Title: Arsl, Arylsulfatase E in Rattus norvegicus [Q32KK0]

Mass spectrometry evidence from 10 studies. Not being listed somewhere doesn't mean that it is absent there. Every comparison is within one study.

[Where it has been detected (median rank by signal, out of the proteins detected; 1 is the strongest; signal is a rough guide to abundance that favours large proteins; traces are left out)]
- ovary — no. 1000 of 2400 (1 study)
- biotube graft — no. 840 of 1600 (1 study)
- astrocytes — no. 1500 of 3700 (1 study)
- cochlea — no. 1400 of 2000 (1 study)
- lung — no. 2900 of 7600 (2 studies, 2000 to 3800)
- testis — no. 2700 of 5600 (1 study)
- skeletal muscle — no. 2200 of 3400 (1 study)
- glomerulus — no. 3000 of 6200 (1 study)
- atrial cardiomyocytes — no. 2600 of 4400 (1 study)
- bone marrow mesenchymal stromal cells — no. 3500 of 7300 (1 study)
- submandibular gland — no. 2900 of 4700 (1 study)

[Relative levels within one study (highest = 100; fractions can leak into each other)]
- lung 100, skeletal muscle 79, testis 74, kidney 39

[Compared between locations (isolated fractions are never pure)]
- tubules vs glomeruli, after ex vivo perifusion — Rattus norvegicus — 9.4-fold lower (n=3)
- lung vs kidney — Rattus norvegicus — 2.4-fold higher (n=4)
- leg muscle vs kidney — Rattus norvegicus — 2.2-fold higher (n=4)
- testis vs kidney — Rattus norvegicus — 1.9-fold higher (n=4)